**Rattus norvegicus E3 ubiquitin-protein ligase TRIM63 (Trim63) [Q91Z63]**

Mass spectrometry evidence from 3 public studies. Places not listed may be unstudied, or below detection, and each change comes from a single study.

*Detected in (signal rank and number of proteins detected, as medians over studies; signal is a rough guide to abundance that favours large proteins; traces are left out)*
- right atrium — rank 2300 of 5700 (1 study)
- heart — rank 2300 of 5500 (2 studies, 1800 to 2800)
- right ventricle — rank 2500 of 5300 (1 study)
- left atrium — rank 2600 of 5600 (1 study)
- left ventricle — rank 2600 of 5400 (1 study)